**Pseudomonas aeruginosa PA1402 O-methyltransferase**

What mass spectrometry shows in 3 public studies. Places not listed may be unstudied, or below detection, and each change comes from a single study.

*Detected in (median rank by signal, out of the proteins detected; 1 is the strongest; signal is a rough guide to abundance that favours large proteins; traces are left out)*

cultured cells | rank 1700 of 3400 (2 studies)

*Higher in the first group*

hydrogen peroxide (2 h) vs untreated 2 h control — Pseudomonas aeruginosa clinical isolate LESB58 grown in cation-adjusted Mueller-Hinton broth — 6.3-fold (n=4)

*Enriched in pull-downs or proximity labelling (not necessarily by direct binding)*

heme probe IW02 vs DMSO — probe-labelled, biotin-enriched proteins from Pseudomonas aeruginosa PAO1 cells — 60-fold (n=4)
heme probe IW28 vs DMSO — probe-labelled, biotin-enriched proteins from Pseudomonas aeruginosa PAO1 cells — 2.2-fold (n=4)